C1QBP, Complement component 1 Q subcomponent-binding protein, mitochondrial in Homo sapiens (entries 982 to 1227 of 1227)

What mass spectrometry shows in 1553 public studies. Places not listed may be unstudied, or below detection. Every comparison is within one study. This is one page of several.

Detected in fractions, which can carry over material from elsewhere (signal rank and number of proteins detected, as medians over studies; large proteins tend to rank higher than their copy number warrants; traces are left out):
iPSC-derived cardiac fibroblast matrix, decellularized extracellular matrix  rank 790 of 5700 (1 study)
iPSC-derived astrocytes, culture medium  rank 590 of 3100 (1 study)
iPSC-derived motor neurons, synaptosomes  rank 610 of 3300 (1 study)
engineered vascular tissue, ECM-enriched extract (guanidine)  rank 960 of 7800 (1 study)
fetal cortex cerebroids, soluble ECM fraction  rank 570 of 2800 (1 study)
umbilical vein endothelial cells, mitochondria  rank 590 of 2900 (1 study)
lung adenocarcinoma cell lines, membranes  rank 510 of 2200 (1 study)
pancreatic ductal adenocarcinoma cells, secretome  rank 610 of 3100 (1 study)
PNT2 cells, membranes  rank 610 of 3000 (1 study)
MDA-MB-231 cells, nucleus  rank 760 of 4600 (1 study)
kidney tubulointerstitium, cellular fraction  rank 500 of 2000 (1 study)
fetal cortex cerebroids, cellular CHAPS-soluble fraction  rank 590 of 2700 (1 study)
BEL-1 cells, cell surface  rank 550 of 2300 (1 study)
HNSCC cell lines, culture medium  rank 640 of 3000 (1 study)
REH cells, cell surface  rank 560 of 2300 (1 study)
MDA-MB-231 cells, culture medium  rank 620 of 2700 (1 study)
U2OS cells, chromatin  rank 720 of 3600 (2 studies, 580 to 870)
HS-5 cells, culture medium  rank 530 of 1900 (1 study)
KOPN-8 cells, cell surface  rank 560 of 2100 (1 study)
brain microvascular endothelial cells, extracellular vesicles  rank 660 of 2900 (1 study)
virions (Zaire ebolavirus with Homo sapiens)  rank 720 of 3300 (1 study)
myeloma plasma cells, cell surface  rank 560 of 2000 (1 study)
ASC52telo cells, extracellular vesicles  rank 770 of 3700 (1 study)
U2OS cells, microtubule-enriched residue  rank 680 of 2800 (1 study)
PANC-1 cells, culture medium  rank 700 of 2800 (1 study)
MEG-01 cells, secretome  rank 640 of 2300 (1 study)
mesenchymal stromal cells, extracellular vesicles  rank 630 of 2200 (1 study)
EBV B lymphoblastoid cells, cell surface  rank 710 of 2700 (1 study)
A549 cells, early endosomes (Homo sapiens with Influenza A virus)  rank 1200 of 7400 (1 study)
pancreatic cancer cell lines, culture medium  rank 880 of 4100 (1 study)
cerebral cortex, synaptoneurosomes  rank 1000 of 5400 (1 study)
Jurkat cells, extracellular vesicles  rank 930 of 4600 (1 study)
fibroblasts, nucleus (Homo sapiens with Murine respirovirus)  rank 1100 of 6600 (1 study)
KG-1a cells, SMA-resistant membranes  rank 720 of 2700 (1 study)
cerebral cortex, microvessels  rank 1100 of 6100 (1 study)
SK-BR-3 cells, membranes  rank 720 of 2500 (1 study)
fibroblasts, nucleus  rank 1200 of 6600 (1 study)
cancer-associated fibroblasts, culture medium  rank 970 of 4100 (1 study)
H1299 cells, nuclear inclusions  rank 880 of 3300 (1 study)
colorectal cancer cell lines, culture medium  rank 980 of 4100 (1 study)
LS1034 cells, culture medium  rank 1200 of 5700 (1 study)
angular gyrus, Sarkosyl-soluble fraction  rank 1000 of 4000 (1 study)
colorectal cancer organoids, culture medium  rank 980 of 3700 (1 study)
iPSC-derived cortical neurons, insoluble fraction  rank 920 of 3200 (1 study)
foreskin fibroblasts, cytoplasm  rank 1400 of 5900 (1 study)
K562 cells, NP-40-soluble fraction  rank 1300 of 5400 (1 study)
RPE1 cells, chromatin  rank 1300 of 4600 (1 study)
IMR-90 cells, insoluble fraction  rank 2000 of 7300 (1 study)

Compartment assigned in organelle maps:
mitochondrion  U2OS cells, NCI-H1975 cells, NCI-H2009 cells, NCI-H727 cells, MRC-5 cells, fibroblasts, liver, HEK293 cells, SGBS adipocytes, THP-1 cells, iNeurons, iPSC-CMs, A549 cells

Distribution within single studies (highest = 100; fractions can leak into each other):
biliary tract cancer cell lines 100, prostate cancer cell lines 57, bone cancer cell lines 52, endometrium cancer cell lines 50, down to thyroid cancer cells 22
BT-549 cells 100, SK-BR-3 cells 89, HCC1954 cells 79, MCF7 cells 74, down to HCC70 cells 38
HCC1419 cells 100, BT-20 cells 88, SUM149PT cells 83, MDA-MB-157 cells 77, down to HCC38 cells 43
induced pluripotent stem cells 100, neural progenitor cells 55, cortical neurons 44
HL-60 cells 100, OCI-AML5 cells 79, OCI-AML2 cells 78, MV4-11 cells 78, down to MM1 cells 22
A375 cells 100, SK-MEL-3 cells 57, SH-4 cells 44, SK-MEL-1 cells 39, down to G-361 cells 25
KYSE-270 cells 100, SU.86.86 cells 52, COR-L24 cells 29, TT cells 25
MIA PaCa-2 cells 100, Hs 766T cells 56, AsPC-1 cells 51, PL45 cells 35
2102Ep cells 100, foreskin fibroblasts 33, embryonic stem cells 31
NUGC cells 100, MKN cells 88, HFE cells 48
fractions of trophectoderm stem cells: nanovesicles 100, whole 53, extracellular vesicles 26
HEK293T cells 100, Jurkat cells 76, CAL-33 cells 71, SK-N-AS cells 44
stromal vascular fraction 100, white adipose tissue 74, adipocytes 44
HEK293T cells 100, HCT116 cells 76, RPE1 cells 32, U2OS cells 31
HuH-1 cells 100, HepG2 cells 54, Huh7 cells 43, Hep3B cells 43, down to SNU-182 cells 17
NCI-H1975 cells 100, K562 cells 73, MCF7 cells 72, BLM cells 72, down to LPS141 cells 45
PANC-1 cells 100, AsPC-1 cells 88, MIA PaCa-2 cells 86, HPAC cells 44, down to Panc 10.05 cells 26
HuH-1 cells 100, HepG2 cells 53, PH5CM-LTb1 cells 44, Huh7 cells 43, down to SNU-182 cells 17
PANC-1 cells 100, PANC-1 and stellate cell co-culture 96, pancreatic stellate cells 47
KURAMOCHI cells 100, OVSAHO cells 94, A2780 cells 93, ES-2 cells 82, down to SK-OV-3 cells 28
bone marrow reticulocytes 100
MCF10A cells 100, BT-549 cells 66, MDA-MB-231 cells 36
fractions of HEK293T cells: whole 100, REEP5-positive ER membrane vesicles 50, microsomes 33
fractions of HEK293T cells: whole 100, SEC61b-positive ER membrane vesicles 83, microsomes 35
fractions of aorta: anion exchange early peak 100, anion exchange late peak 5, whole extract 3
fractions of MDA-MB-231 cells: motile vesicles 100, blebbisomes 51, large extracellular vesicles 19, small extracellular vesicles 3

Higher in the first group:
PeS-9 (4 µM, 4 h) vs DMSO vehicle — human 22Rv1 prostate cancer cells — 1.6× (n=3)
term vs second trimester gestation — extracellular vesicles isolated from human amniotic fluid — 2.8× (n=6)
SARS-CoV-2 infection vs mock — primary human brain astrocytes cultured from healthy cortical tissue — 1.3× (n=3)
HIV-1 and SARS-CoV-2 co-infection vs mock — primary human brain astrocytes cultured from healthy cortical tissue — 1.4× (n=3)
24 h after induction vs uninduced, both DMSO vehicle — chromatin fraction of human BLaER1 cells — 1.5× (n=3)
interferon gamma (600 ng/ml, 48 h) vs DMSO vehicle control — colorectal cancer patient-derived organoid cells expanded in culture — 1.5× (n=3)
doxycycline-induced anti-PRSS35 shRNA vs anti-PRSS35 shRNA without doxycycline (DMSO) — extracellular matrix purified from cultured human dermal fibroblasts with inducible shRNA, treated with sorbitol — 1.9× (n=3)
120 days of differentiation vs undifferentiated stem cells — human neocortex-derived neuroepithelial stem cell cultures — 2.1× (n=2)
rosiglitazone vs solvent control — adipocytes differentiated in culture from stromal vascular fraction cells of human subcutaneous adipose tissue — 3.3× (n=7)
chronic heat stress 39 °C for 1 day vs 37 °C, Hsp90α knockout — human HEK293T cells — 2.1× (n=3)
HCMV infection (48 h) vs mock, in ZAP knockout cells — human HFF-1 foreskin fibroblasts — 1.6× (n=4)
narciclasine (24 h) vs DMSO — human HMC3 microglial cells — 1.6× (n=3)
replicative senescent vs proliferative — NP-40-insoluble fraction of human IMR90 lung fibroblasts — 1.7× (n=4)
replicative senescent vs proliferative, both ATP-supplemented — NP-40-insoluble fraction of human IMR90 lung fibroblasts — 1.6× (n=4)
Inflachromene (5 days) vs untreated — proliferative early-passage human IMR90 lung fibroblasts — 1.9× (n=3)
iPSC 201B7 vs parental dermal fibroblasts — human induced pluripotent stem cells 201B7 vs human dermal fibroblasts HDF1388 in culture — 2.1× (n=3)
aneurysm tissue without thrombus vs control aorta — infrarenal abdominal aorta tissue from human adults — 2.2× (n=5)
day 5 vs day 0 of doxycycline-induced NGN3 differentiation — human NGN3-inducible iPSC-derived neurons (NGN3m line) differentiated in culture — 1.5× (n=3)
day 5 vs day 3 of doxycycline-induced NGN3 differentiation — human NGN3-inducible iPSC-derived neurons (NGN3m line) differentiated in culture — 2× (n=3)
chronic BRAF-inhibitor resistant vs parental, both DMSO-treated — human K029A melanoma cells — 2× (n=3)
differentiation day 2 (48 h) vs proliferating myoblasts (day -1) — immortalized human KM155C25 skeletal muscle satellite cells — 1.3× (n=3)
differentiation day 3 (72 h) vs proliferating myoblasts (day -1) — immortalized human KM155C25 skeletal muscle satellite cells — 1.3× (n=3)
severe alcohol-related hepatitis vs healthy liver — RIPA-soluble protein fraction of human liver tissue — 1.5× (n=11)
severe alcohol-related hepatitis vs alcohol-related cirrhosis — RIPA-soluble protein fraction of human liver tissue — 1.6× (n=12)
compound T (48 h) vs DMSO — human LNCaP cells — 1.5× (n=3)
lung adenocarcinoma vs matched adjacent normal lung — surgically resected lung tissue from lung adenocarcinoma patients — 2× (n=22)
palbociclib (7 days) vs DMSO — serum-free culture medium of human MDA-MB-231 breast cancer cells — 1.7× (n=3)
E14 (1 µM, 18 h) vs DMSO — human MM.1S multiple myeloma cells — 2.3× (n=4)
PROTAC 5a1 plus PROTAC 43 pretreatment vs DMSO pretreatment, both followed by a1dj (10 nM, 2 h) — human MV4-11 leukemia cells — 1.7× (n=4)
day 59 duct-like organoids vs day 13 pancreatic progenitors — pancreatic cells differentiated in vitro from human embryonic stem cell line HUES8 — 2× (n=3)
5 uM brequinar (7 days) vs DMSO — human PaTu-8902 pancreatic cancer cells — 1.3× (n=3)
5 uM brequinar (24 h) vs DMSO — human PaTu-8988T pancreatic cancer cells — 1.3× (n=3)
long-term zinc treatment vs untreated — human PC-3 prostate cancer cells — 1.9× (n=3)
olaparib plus abiraterone (24 h) vs untreated — patient-derived organoids from metastatic prostate cancer (line B110L) — 1.7× (n=2)
10 µM TBBPA vs DMSO (8 days) — in vitro differentiated human SGBS adipocytes — 1.7× (n=4)
differentiation for 10 days vs undifferentiated, wild type — human SH-SY5Y neuroblastoma cells — 1.9× (n=3)
psoriatic lesional skin vs healthy skin — skin biopsies of human volunteers and psoriasis patients — 2.2× (n=5)
CDS2 knockout vs control sgRNA — human SK-MEL-2 melanoma cells — 2.1× (n=4)
synovial sarcoma vs undifferentiated pleomorphic sarcoma — formalin-fixed paraffin-embedded soft tissue sarcoma tumours from patients — 1.7× (n=8)
FB23-2 (8 µM, 24 h) vs DMSO — patient-derived SU-DIPGXIII diffuse midline glioma cells — 2.2× (n=3)
oxaliplatin vs untreated, both with OGT knockdown — human SW620 colorectal cancer cells — 2.2× (n=3)
SW620 vs SW480 cells — human SW620 colorectal adenocarcinoma cells vs human SW480 colorectal adenocarcinoma cells — 1.4× (n=3)
chronic vs acute stimulation at day 6 — in vitro stimulated primary human T cells — 2.1× (n=3)
Semliki Forest virus infection vs mock — human THP-1 cells — 2.3× (n=4)
MVA infection (12 h) vs mock-infected (12 h) — PMA-differentiated human THP-1 macrophages — 1.5× (n=2)
MVA infection with cytosine arabinoside (12 h) vs mock-infected (12 h) — PMA-differentiated human THP-1 macrophages — 1.4× (n=2)
temozolomide for 6 days vs untreated — human U251 glioblastoma cells under continuous temozolomide treatment — 2× (n=5)
temozolomide for 10 days vs untreated — human U251 glioblastoma cells under continuous temozolomide treatment — 1.6× (n=5)
DON plus prostratin vs untreated — human U937 promonocytic cells — 1.3× (n=3)
TBXT-inhibiting DARPin D4 vs control DARPin E3_5, both with non-targeting sgRNA — human UM-Chor1 chordoma cells expressing Cas9 — 1.9× (n=3)
TBXT-inhibiting DARPin D4 vs control DARPin E3_5, both with IGFBP3 knockout — human UM-Chor1 chordoma cells expressing Cas9 — 2.3× (n=3)
reconditioning with whole blood vs decellularized — tissue-engineered human veins — 4.1× (n=15)
RAD23B siRNA vs non-targeting control siRNA, in etoposide-induced senescent cells — human WI-38 fibroblasts made senescent by etoposide treatment — 1.9× (n=4)

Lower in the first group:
paraquat (100 µM, 24 h) vs untreated — primary human brain microvascular endothelial cells — 1.5× (n=3)
hESC-macrophage engraftment vs no macrophages, day 3 — engineered cardiac microtissues from human embryonic stem cell-derived cardiomyocytes and fibroblasts — 1.5× (n=7)
day 25 vs day 0 of differentiation — human cerebral organoids derived from stem cells — 1.4× (n=4)
day 43 vs day 0 of differentiation — human cerebral organoids derived from stem cells — 1.9× (n=4)
day 70 vs day 0 of differentiation — human cerebral organoids derived from stem cells — 1.8× (n=4)
day 120 vs day 0 of differentiation — human cerebral organoids derived from stem cells — 1.9× (n=4)
colorectal cancer vs adenoma — colorectal carcinoma tissue vs colorectal adenoma tissue — 1.5× (n=30)
wild-type anastellin (30 µM, 24 h) vs untreated — conditioned basal media from primary human coronary artery smooth muscle cells — 5.4× (n=3)
STOML2 knockout vs wild type — mitochondria isolated from cultured human cells — 1.5× (n=3)
embryoid bodies vs iPSCs — embryoid bodies differentiated from human hi12 iPSCs vs human hi12 induced pluripotent stem cells — 1.3× (n=3)
embryoid body differentiation vs undifferentiated stem cells — embryoid bodies differentiated from human H9 embryonic stem cells vs human H9 embryonic stem cells — 1.3× (n=3)
embryoid body differentiation vs undifferentiated stem cells — embryoid bodies differentiated from human HS980 embryonic stem cells vs human HS980 embryonic stem cells — 1.5× (n=3)
CSC-enriched spheroids in serum-free 3D culture vs adherent parental cells in serum-containing medium — human HCT116 colorectal cancer cells — 1.8× (n=3)
MRPS31 knockout vs wild type — human HEK293 cells — 2.4× (n=4)
COX6B1 knockout vs wild type — human HEK293 cells — 1.7× (n=3)
MG132 vs DMSO in complete medium — human HEK293T cells — 1.6× (n=4)
MG132 vs DMSO in cysteine-free medium — human HEK293T cells — 1.8× (n=4)
MLN4924 vs DMSO in cysteine-free medium — human HEK293T cells — 1.5× (n=4)
14 days on 2D polystyrene vs day 0 — CD34-positive hematopoietic stem cells from mobilized peripheral blood of healthy donors, expanded in vitro — 1.7× (n=4)
14 days on 3D PDMS scaffolds vs day 0 — CD34-positive hematopoietic stem cells from mobilized peripheral blood of healthy donors, expanded in vitro — 1.6× (n=4)
day 12 of hepatogenic differentiation vs day 0 undifferentiated — human induced pluripotent stem cells undergoing hepatogenic differentiation — 2.1× (n=4)
day 12 of HC3X differentiation vs day 0 undifferentiated — human induced pluripotent stem cells undergoing hepatogenic differentiation — 1.7× (n=4)
day 20 of HC3X differentiation vs day 0 undifferentiated — human induced pluripotent stem cells undergoing hepatogenic differentiation — 1.5× (n=4)
HNF4A DNA-binding domain deletion vs wild type, at day 9 — hepatic progenitor cells (day 9 of differentiation) derived from human embryonic stem cells — 1.8× (n=4)
HNF4A DNA-binding domain deletion vs wild type, at day 16 — immature hepatocytes (day 16 of differentiation) derived from human embryonic stem cells — 1.7× (n=4)
acetaminophen vs DMSO vehicle — human HepG2 hepatoma cells — 1.5× (n=3)
ionizing radiation-induced senescence vs proliferating cells — human hTERT RPE-1 retinal pigment epithelial cells — 1.6× (n=4)
induced hepatocytes vs iPSCs, both control — induced hepatocytes differentiated from human iPSCs in culture vs human induced pluripotent stem cells — 1.6× (n=5)
Ngn2-induced neurons (18 days) vs hiPSCs — human hiPSC-derived Ngn2-induced neurons vs human hiPSCs — 3.9× (n=2)
day 2 vs day 0 of neuronal differentiation — H9 human embryonic stem cells differentiating into induced neurons by NGN2 induction — 1.4× (n=2)
day 4 vs day 0 of neuronal differentiation — H9 human embryonic stem cells differentiating into induced neurons by NGN2 induction — 1.6× (n=2)
day 6 vs day 0 of neuronal differentiation — H9 human embryonic stem cells differentiating into induced neurons by NGN2 induction — 1.8× (n=2)
day 8 vs day 0 of neuronal differentiation — H9 human embryonic stem cells differentiating into induced neurons by NGN2 induction — 2× (n=2); this study has 2 more such comparisons
day 17 of differentiation vs day 0 — human induced pluripotent stem cells differentiated into keratinocytes in culture — 2× (n=5)
day 3 of neuronal differentiation vs undifferentiated iPSCs — human KOLF2.1J iPSCs differentiated into neurons in culture — 2× (n=5)
day 7 of neuronal differentiation vs undifferentiated iPSCs — human KOLF2.1J iPSCs differentiated into neurons in culture — 1.7× (n=5)
day 10 of neuronal differentiation vs undifferentiated iPSCs — human KOLF2.1J iPSCs differentiated into neurons in culture — 1.6× (n=5)
day 14 of neuronal differentiation vs undifferentiated iPSCs — human KOLF2.1J iPSCs differentiated into neurons in culture — 1.7× (n=5); this study has 2 more such comparisons
day 4 of differentiation vs day 0 iPSCs — human Ff-I01 iPSCs differentiated into hepatocyte-like cells in 2D culture — 1.6× (n=2)
day 7 of differentiation vs day 0 iPSCs — human Ff-I01 iPSCs differentiated into hepatocyte-like cells in 2D culture — 1.4× (n=3)
day 9 of differentiation vs day 0 iPSCs — human Ff-I01 iPSCs differentiated into hepatocyte-like cells in 2D culture — 1.9× (n=3)
day 11 of differentiation vs day 0 iPSCs — human Ff-I01 iPSCs differentiated into hepatocyte-like cells in 2D culture — 1.8× (n=3); this study has 2 more such comparisons
MYLIP knockdown vs non-targeting control — lysosomes isolated by Lyso-IP from human K562 CRISPRi cells (total lysosomal extract) — 1.5× (n=3)
TGF-β1 (48 h) vs untreated — culture medium of human kidney PDGFRβ+ mesenchymal cells — 1.7× (n=3)
TGF-β1 (72 h) vs untreated — culture medium of human kidney PDGFRβ+ mesenchymal cells — 1.9× (n=3)
100 nM CG-428 (2 h) vs DMSO — human KM-12 colorectal cancer cells — 1.5× (n=3)
day 15 of differentiation vs day 0, wild type — human LUHMES cells differentiated towards neurons in culture — 2.5× (n=3)
CL1-5 cell line vs CL1-0 cell line — membrane proteins from human lung adenocarcinoma cell lines — 1.7× (n=3)
TGF-β1 (10 days) vs untreated — human MCF10A cells — 1.5× (n=2)
3T3-L1A-derived extracellular vesicles (2 µg/ml, 48 h) vs untreated — human MCF-7 breast cancer cells — 6.5× (n=9)
long-term estrogen-deprived (LTED) vs parental, both serum-starved and unstimulated — human MCF7 breast cancer cells — 2.1× (n=3)
long-term estrogen-deprived (LTED) cells in their own estrogen-free medium vs parental cells in normal medium — human MCF7 breast cancer cells — 2.2× (n=3)
long-term estrogen deprivation vs parental regular medium — human MCF7 breast cancer cells — 2.4× (n=3)
TR-57 (150 nM, 48 h) vs DMSO vehicle — human MDA-MB-231 triple-negative breast cancer cells — 2.1× (n=11)
MDA-MB-231 triple-negative breast cancer cells vs non-tumorigenic MCF-10A cells — human MDA-MB-231 breast cancer cells vs human MCF-10A breast epithelial cells — 2.7× (n=9)
TA shRNA knockdown vs wild type (10 days) — human MKL-1 Merkel cell carcinoma cells — 1.5× (n=3)
PMA (96 h) vs untreated — human MO3.13 oligodendroglial cell line — 1.9× (n=3)
100 nM crenolanib vs DMSO control — extracellular vesicles secreted by human MOLM-14 acute myeloid leukemia cells — 1.7× (n=3)
10 nM crenolanib plus 50 nM HPI-1 vs DMSO control — extracellular vesicles secreted by human MOLM-14 acute myeloid leukemia cells — 1.6× (n=3)
differentiation time point 10 vs time point 1 — human iPSC-derived patterned motor neurons — 2.5× (n=2)
neural progenitor cells vs pluripotent stem cells — neural progenitor cells differentiated from human induced pluripotent stem cells vs human induced pluripotent stem cells — 1.8× (n=6)
day 21 neural stem cells vs day 0 iPSCs — 3D neural stem cell spheroids derived from human SBAD2 iPSCs by neural induction vs human SBAD2 induced pluripotent stem cells — 2.5× (n=5)
pancreatic ductal adenocarcinoma vs normal — formalin-fixed paraffin-embedded pancreas tissue from people — 1.5× (n=9)
5 uM brequinar (24 h) vs DMSO — human PaTu-8902 pancreatic cancer cells — 2.4× (n=3)
PC3 prostate cancer cells vs benign RWPE-1 cells, both in MEM — human PC3 prostate cancer cells vs human RWPE-1 benign prostate epithelial cells — 3.5× (n=3)
10 µM TBBPS vs DMSO (4 days) — in vitro differentiated human SGBS adipocytes — 2.7× (n=4)
retinoic acid (7 days) vs vehicle — human SH-SY5Y neuroblastoma cells — 1.5× (n=3)
differentiated vs undifferentiated, wild type — human SH-SY5Y neuroblastoma cells — 1.7× (n=3)
2 days after wounding vs 1 day after wounding — full-thickness skin biopsies from leg wounds of healthy older adults — 1.5× (n=14)
periprosthetic joint infection vs non-infectious arthroplasty failure — sonicate fluid from arthroplasty components removed at revision surgery from people — 2× (n=24)
8 days vs 0 min of differentiation — human pluripotent stem cells differentiating into cerebral organoids — 1.5× (n=4)
DOT1L inhibitor plus EZH2 inhibitor vs DMSO — human SU-DHL-6 diffuse large B cell lymphoma cells — 1.7× (n=4)
TNF plus cycloheximide (24 h) vs before treatment — culture supernatant of human THP-1 cells — 1.6× (n=4)
2% DMSO vs N2B27 medium without DMSO — human naive pluripotent stem cells differentiated in 2D culture toward trophectoderm — 1.6×
stage T2-T3 grade 3 vs stage Ta grade 1 tumours — urothelial bladder cancer tissue from patients — 3.2× (n=6)

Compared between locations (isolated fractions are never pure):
embryonal carcinoma cells vs foreskin fibroblasts — Homo sapiens — 2.9× higher (n=3)
late vs early endosomes, infected without amphotericin B — Homo sapiens A549 cells — 1.6× higher (n=3)
primary adipocytes vs stromal vascular fraction — Homo sapiens — 2× lower (n=7)
anion exchange early peak vs protein extract — guanidine-HCl extracts of thoracic aortic aneurysm tissue from patients — 25× higher (n=3)
anion exchange late peak vs early peak — guanidine-HCl extracts of thoracic aortic aneurysm tissue from patients — 20× lower (n=3)
density fraction 7 (mitochondria-enriched EVs) vs fraction 4 (endo-lysosomal-enriched EVs) — extracellular vesicles isolated by density gradient from postmortem brain tissue of individuals with Alzheimer's disease — 3.3× higher (n=8)
density fraction 8 vs fraction 1 — extracellular vesicles isolated by density gradient from postmortem brain tissue of individuals with Alzheimer's disease — 5.1× higher (n=5)
membrane/organelle fraction vs cytosol, resting cells — Homo sapiens CD4+ T cells — 12× higher (n=3)
cultured fibroblasts vs cultured keratinocytes — Homo sapiens — 2.4× lower (n=5)
exomeres vs extracellular vesicle pellet, 2D culture — conditioned medium of human DiFi colorectal cancer cells — quantified only in Exomere 2D (n=3)
supermeres vs extracellular vesicle pellet, 2D culture — conditioned medium of human DiFi colorectal cancer cells — quantified only in Supermere 2D (n=3)
fibroblasts vs embryonic stem cells — Homo sapiens — 2.1× lower (n=3)
fibroblastic foci vs IPF alveoli — laser-capture microdissected formalin-fixed lung tissue from humans — 2.2× higher (n=12)
foreskin fibroblasts vs H9 embryonic stem cells — Homo sapiens — 1.7× lower (n=3)
foreskin fibroblasts vs HS980 embryonic stem cells — Homo sapiens — 1.6× lower (n=3)
microsomes vs cell lysate — human HEK293T cells expressing cleavable epitope-tagged REEP5 — 2.8× lower (n=3)
microsomes vs cell lysate — human HEK293T cells expressing cleavable epitope-tagged SEC61b — 3.2× lower (n=3)
hepatic stellate cells vs hepatocytes — Homo sapiens — 1.7× lower (n=3)
Huh-7 Lunet hepatoma cells vs HEK293 cells — Homo sapiens — 2× lower (n=4)
100,000 g pellet vs 10,000 g pellet — extracellular vesicles from conditioned medium of human Jurkat cells — 4.8× lower (n=3)
KURAMOCHI vs NIHOVCAR3 cells — Homo sapiens — 2.2× higher (n=6)
KURAMOCHI vs CAOV3 cells — Homo sapiens — 1.8× higher (n=6)
low-density vs normal-density neutrophils, both after surgery — Homo sapiens — 22× higher (n=4)
MCF-7 vs HEK293 cells — Homo sapiens — 2.6× lower (n=3)
MoVes vs small EVs — extracellular vesicles from human MDA-MB-231 breast cancer cells — 40× higher (n=3)
monocytes vs CD8+ T cells — Homo sapiens — 1.5× lower (n=4)
nucleus vs cytosol — human neural stem cells — 1.7× higher (n=4)
hSYN1::dTomato+ neurons vs SOX2::EGFP+ progenitors at day 40 — Homo sapiens — 1.4× higher (n=3)
hSYN1::dTomato+ neurons vs SOX2::EGFP+ progenitors at day 60 — Homo sapiens — 1.6× higher (n=3)
hSYN1::dTomato+ neurons vs SOX2::EGFP+ progenitors at day 90 — Homo sapiens — 1.8× higher (n=3)
hSYN1::dTomato+ neurons vs SOX2::EGFP+ progenitors at day 120 — Homo sapiens — 1.6× higher (n=3)
stroma vs tumor epithelium — Homo sapiens — 4.2× lower (n=15)
PC3 vs 22RV1 cells, both vehicle controls in full medium — Homo sapiens — 4.5× lower (n=2)
SCC-25 cells vs HSC-6 cells — Homo sapiens — 1.7× lower (n=3)
large extracellular vesicles vs cell lysate — human SW480 colorectal cancer cells — 14× lower (n=3)
small membrane-bound remnants vs cell lysate — human SW480 colorectal cancer cells — 3.2× lower (n=3)
large extracellular vesicles vs cell lysate — human SW620 colorectal cancer cells — 20× lower (n=3)
small membrane-bound remnants vs cell lysate — human SW620 colorectal cancer cells — 3.9× lower (n=3)
extracellular vesicles vs whole cell lysate — Homo sapiens trophectoderm stem cells — 1.9× lower (n=6)
white matter vs cortex in control brain — laser-microdissected formalin-fixed post-mortem human brain tissue — 2× lower (n=3)

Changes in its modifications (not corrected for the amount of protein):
S201 phosphorylation (Q07021): 2 µM rosiglitazone vs solvent control — differentiated human SGBS adipocytes at day 12 — quantified only in rosiglitazone (n=4)
S213 phosphorylation (Q07021): activation for 6 h vs unstimulated — human Jurkat T cells — 1.8× lower (n=3)
S213 phosphorylation (Q07021): 8 days vs 0 min of differentiation — human pluripotent stem cells differentiating into cerebral organoids — 1.8× lower (n=4)